# Bos taurus SPTAN1 (Spectrin alpha, non-erythrocytic 1)

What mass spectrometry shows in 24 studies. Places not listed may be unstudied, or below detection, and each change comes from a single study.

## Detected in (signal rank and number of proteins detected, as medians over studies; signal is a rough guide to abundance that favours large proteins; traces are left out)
- cerebral cortex — rank 1 of 1200 (1 study)
- arcuate nucleus — rank 6 of 4300 (1 study)
- testis — rank 14 of 4400 (1 study)
- rumen epithelium — rank 12 of 3000 (1 study)
- kidney — rank 21 of 5200 (1 study)
- MDBK cells — rank 30 of 3100 (1 study)
- MDBK cells (Bos taurus with Caprine alphaherpesvirus 1) — rank 32 of 3100 (1 study)
- anterior pituitary — rank 46 of 3800 (1 study)
- 4-6 cell embryo — rank 48 of 1600 (1 study)
- peripheral blood lymphocytes — rank 75 of 1900 (1 study)
- 8-12 cell embryo — rank 89 of 1600 (1 study)
- corpus luteum — rank 120 of 1700 (1 study)
- embryo — rank 140 of 1700 (1 study)
- granulosa cells — rank 260 of 4100 (1 study)
- endometrial epithelial cells — rank 220 of 1700 (1 study)
- submandibular gland — rank 460 of 3100 (1 study)
- skeletal muscle — rank 300 of 940 (1 study)
- myoblasts — rank 990 of 4800 (1 study)
- blastocyst — rank 690 of 2000 (1 study)
- cumulus cells — rank 1000 of 2100 (1 study)

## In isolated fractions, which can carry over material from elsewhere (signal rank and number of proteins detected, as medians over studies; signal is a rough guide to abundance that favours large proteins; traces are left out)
- lens cortex, insoluble fraction — rank 12 of 1200 (1 study)
- lens cortex, soluble fraction — rank 20 of 710 (1 study)
- BL20 cells, extracellular vesicles (Bos taurus with Theileria annulata) — rank 39 of 810 (1 study)
- heart, mitochondria — rank 320 of 3500 (1 study)
- rod outer segments, membranes — rank 320 of 2900 (1 study)
- oviduct, decellularized extracellular matrix — rank 320 of 2500 (1 study)
- ovarian medulla, decellularized extracellular matrix — rank 320 of 2200 (1 study)
- uterine fluid, extracellular vesicles — rank 290 of 1600 (2 studies, 23 to 550)
- ovarian cortex, decellularized extracellular matrix — rank 310 of 1900 (1 study)
- endometrium, decellularized extracellular matrix — rank 330 of 1900 (1 study)

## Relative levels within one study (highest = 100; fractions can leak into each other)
- 4-6 cell embryo 100, 8-12 cell embryo 63, blastocyst 13

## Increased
- conventional differentiation medium vs undifferentiated myoblasts in myoblast medium, in primary bovine myoblast lines derived from skeletal muscle and expanded in culture: 3.4x (n=2)

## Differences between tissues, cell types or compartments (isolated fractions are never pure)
- outer cortex region 1 vs outer cortex region 2, in insoluble fraction of lens cortex fiber cells from bovine lenses: 2.3x lower (n=4)
- outer cortex region 1 vs outer cortex region 2, in soluble fraction of lens cortex fiber cells from bovine lenses: 1.7x lower (n=4)